# Protein composition of crude venom from the Alcatrazes lancehead, Bothrops alcatraz

Bothrops alcatraz is a small pitviper found only on Alcatrazes Island off the coast of Brazil. Whole venom was denatured, reduced, alkylated and digested with trypsin, then analysed by LC-MS/MS. Because few sequences exist for this species, proteins were identified by matching peptides to toxin sequences from related pitvipers.

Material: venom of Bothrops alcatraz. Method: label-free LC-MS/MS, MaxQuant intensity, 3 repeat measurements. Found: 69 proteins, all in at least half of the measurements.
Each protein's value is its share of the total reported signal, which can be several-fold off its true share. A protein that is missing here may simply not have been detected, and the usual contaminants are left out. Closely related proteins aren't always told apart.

1. Q8QG88 (Zinc metalloproteinase-disintegrin-like BITM06A) from Bothrops alcatraz — 19%
2. B5AR80 (L-amino-acid oxidase) from Bothrops alcatraz — 12%
3. Q98SP2 (Zinc metalloproteinase/disintegrin) from Bothrops alcatraz — 8.4%
4. Q7ZTA0 (Cysteine-rich venom protein piscivorin) from Agkistrodon piscivorus — 4.7%
5. BJACESS03970_SVMP from Agkistrodon_contortrix_laticinctus_PE=2_SV=1 — 4.1%
6. P84397 (Acidic phospholipase A2 2) from Bothrops alcatraz — 3.8%
7. J3SBP9 (Zinc metalloproteinase-disintegrin 8) from Crotalus adamanteus — 3.5%
8. Q5W959 (Snake venom serine protease HS114) from Bothrops alcatraz — 3.4%
9. GR955260.1.p1 (Uniprot: Snake venom serine protease BITS01A) from Bothrops_insularis_PE=2_SV=1 — 3.1%
10. Q8JIV8 (Snaclec clone 2100755) from Deinagkistrodon acutus — 2.8%
11. A0A1L8D626 (BATXSVSP19) from Bothrops alcatraz — 2.8%
12. BJACESS05210_SVMP from Agkistrodon_contortrix_laticinctus_PE=2_SV=1 — 2.6%
13. BJACESS20586_SVMP from Agkistrodon_contortrix_laticinctus_PE=2_SV=1 — 1.8%
14. F2Q6G1 (Cysteine-rich seceretory protein Da-CRPb) from Deinagkistrodon acutus — 1.6%
15. Q8UVG0 (Zinc metalloproteinase-disintegrin-like berythractivase) from Bothrops alcatraz — 1.5%
16. C5H5D2 (Zinc metalloproteinase-disintegrin-like batroxstatin-1) from Bothrops alcatraz — 1.5%
17. BJACESS15153_SVSP from Gloydius_brevicaudus_PE=2_SV=1 — 1.4%
18. J3SDW9 (Snake venom serine proteinase 14) from Crotalus adamanteus — 1.4%
19. Q8QG87 (Acidic phospholipase A2 BITP01A) from Bothrops alcatraz — 1.3%
20. BJACESS12171_SVSP from Bothrops_jararacussu_PE=1_SV=1 — 1.2%
21. C5H5D4 (Zinc metalloproteinase-disintegrin-like batroxstatin-3) from Bothrops alcatraz — 1.1%
22. BJACESS01427_CTL from Deinagkistrodon_acutus_PE=1_SV=1 — 1%
23. Q90X23 (Snake venom vascular endothelial growth factor toxin) from Bothrops alcatraz — 0.98%
24. A0A1S6K7T1 (Atroxlysin-III) from Bothrops alcatraz — 0.97%
25. F8S0Z7 (Snake venom 5'-nucleotidase) from Crotalus adamanteus — 0.93%
26. A0A1L8D6B7 (Venom phosphodiesterase 1) from Crotalus adamanteus — 0.81%
27. Q5XUW8 (Zinc metalloproteinase/disintegrin) from Bothrops alcatraz — 0.8%
28. Q56EB0 (Snaclec bothrojaracin subunit beta) from Bothrops alcatraz — 0.75%
29. BJACESS03994_CTL from Deinagkistrodon_acutus_PE=1_SV=1 — 0.72%
30. F8S101 (Phospholipase B) from Crotalus adamanteus — 0.69%
31. Q7SZE2 (Bradykinin-releasing enzyme KR-E-1) from Deinagkistrodon acutus — 0.68%
32. Q6A3E0 (Ammodytin I2(A) variant) from Vipera aspis — 0.67%
33. A0A1L8D6E6 (BATXCTL34) from Bothrops alcatraz — 0.67%
34. A0A1L8D5X9 (Zinc metalloproteinase-disintegrin-like halysase) from Gloydius halys — 0.55%
35. BJACESS03778_SVMP from Bothrops_jararaca_PE=1_SV=3 — 0.54%
36. Q27J47 (Venom plasminogen activator LV-PA) from Lachesis muta — 0.53%
37. Q98UF9 (Zinc metalloproteinase-disintegrin-like HF3) from Bothrops alcatraz — 0.48%
38. P0C6S6 (Snake venom metalloproteinase jararafibrase-4) from Bothrops alcatraz — 0.45%
39. Q56EB1 (Snaclec bothrojaracin subunit alpha) from Bothrops alcatraz — 0.36%
40. Q9DEZ9 (Venom nerve growth factor) from Bothrops alcatraz — 0.35%
41. BJACESS07659_CTL from Trimeresurus_stejnegeri_PE=2_SV=1 — 0.32%
42. BJACESS04378_SVMP from Bothrops_jararaca_PE=1_SV=3 — 0.28%
43. BJACESS04614_CTL from Bothrops_jararaca_PE=1_SV=1 — 0.26%
44. BJACESS06219_LAO from Bothrops_pauloensis_PE=1_SV=1 — 0.24%
45. GFWW01053320.1.p1 (Uniprot: Venom plasminogen activator) — 0.21%
46. BJACESS02175_CTL from Bothrops_jararaca_PE=1_SV=1 — 0.21%
47. BJACESS04313_CTL from Protobothrops_flavoviridis_PE=1_SV=1 — 0.21%
48. BJACESS13040_SVSP from Bothrops_asper_PE=1_SV=1 — 0.19%
49. BJACESS03956_SVMP from Bothrops_jararaca_PE=1_SV=3 — 0.18%
50. O93523 (Zinc metalloproteinase-disintegrin-like bothropasin) from Bothrops alcatraz — 0.17%
51. Q072L6 (Thrombin-like enzyme asperase) from Bothrops alcatraz — 0.16%
52. BJACESS05965_CTL from Bothrops_jararaca_PE=1_SV=1 : — 0.15%
53. Dpep2 (Dipeptidase 2) from Mus musculus — 0.14%
54. Q5FZI5 (Snaclec trimecetin subunit beta) from Protobothrops mucrosquamatus — 0.14%
55. XPNPEP2_PE=2_SV=3 from Homo_sapiens_GN=XPNPEP2_PE=2_SV=3 — 0.14%
56. A0A2D4JXH8 (Uncharacterized protein) from Micrurus paraensis — 0.13%
57. BJACESS03311_SVMP from Bothrops_jararaca_PE=1_SV=3 : — 0.13%
58. QPCT (Glutaminyl-peptide cyclotransferase) from Bothrops alcatraz — 0.12%
59. A0A1L8D682 (Snake venom metalloproteinase) from Bothrops alcatraz — 0.086%
60. BJACESS15253_SVMP from Gloydius_saxatilis_PE=2_SV=1 — 0.081%
61. Q2QA02 (Zinc metalloproteinase-disintegrin-like) from Crotalus durissus — 0.079%
62. A0A1L8D691 (Snake venom metalloproteinase) from Bothrops alcatraz — 0.057%
63. BJACESS03575_SVMP from Bothrops_jararaca_PE=1_SV=3 — 0.051%
64. BJACESS05221_SVMP from Agkistrodon_contortrix_laticinctus_PE=2_SV=1 — 0.051%
65. GFWW01027421.1.p1 (Uniprot: Snake venom serine proteinase 14) — 0.051%
66. Gpx3_PE=1_SV=2 from Mus_musculus_GN=Gpx3_PE=1_SV=2 — 0.049%
67. BJACESS04153_SVMP from Bothrops_jararaca_PE=1_SV=3 — 0.04%
68. J3S820 (Hyaluronidase) from Crotalus adamanteus — 0.033%
69. VNN2_PE=1_SV=3 from Homo_sapiens_GN=VNN2_PE=1_SV=3 — 0.017%

Snake venom metalloproteinases rank highest, followed by L-amino-acid oxidase, alongside serine proteases, cysteine-rich secretory proteins, phospholipases A2 and C-type lectin-like proteins (snaclecs), the usual toolkit of a Bothrops venom. Most names come from homologues in related species such as B. jararaca and B. atrox. Entries given as transcript codes carry a suffix for their toxin family (SVMP for metalloproteinase, SVSP for serine protease, CTL for C-type lectin, LAO for amino-acid oxidase). Values are each protein's percentage share of total intensity, not absolute amounts, and the three replicates are technical repeats of the same venom.